**Macaca mulatta PALM2AKAP2 (PALM2 and AKAP2 fusion)**

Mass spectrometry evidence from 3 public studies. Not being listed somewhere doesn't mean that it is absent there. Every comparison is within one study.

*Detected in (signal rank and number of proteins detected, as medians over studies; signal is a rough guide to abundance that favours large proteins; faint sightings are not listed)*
- lung [no. 570 of 6200 (1 study)]
- cecum [no. 1000 of 6500 (1 study)]
- thyroid gland [no. 1200 of 5000 (1 study)]
- entorhinal cortex [no. 680 of 1300 (1 study)]
- femoral artery [no. 1100 of 3500 (1 study)]
- carotid artery [no. 1600 of 4500 (1 study)]
- superior temporal gyrus [no. 1900 of 6000 (1 study)]
- frontal pole [no. 1900 of 6000 (1 study)]
- spleen [no. 2000 of 6400 (1 study)]
- supramarginal gyrus [no. 2400 of 6200 (1 study)]
- thymus [no. 2600 of 6800 (1 study)]
- kidney [no. 2600 of 5900 (1 study)]
- hypothalamus [no. 2800 of 6100 (1 study)]
- hippocampus [no. 2800 of 5800 (1 study)]
- ileocecum [no. 2700 of 5300 (1 study)]
- femoral vein [no. 2300 of 3300 (1 study)]
- duodenum [no. 3600 of 5900 (1 study)]

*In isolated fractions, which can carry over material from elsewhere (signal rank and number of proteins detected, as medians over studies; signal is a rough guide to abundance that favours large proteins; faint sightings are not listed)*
- prefrontal cortex, heat-stable fraction [no. 180 of 1200 (1 study)]

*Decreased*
- elderly (23-27 years) vs juvenile (3 years) [supramarginal gyrus of the brain of female rhesus macaques]: 1.5x (n=4)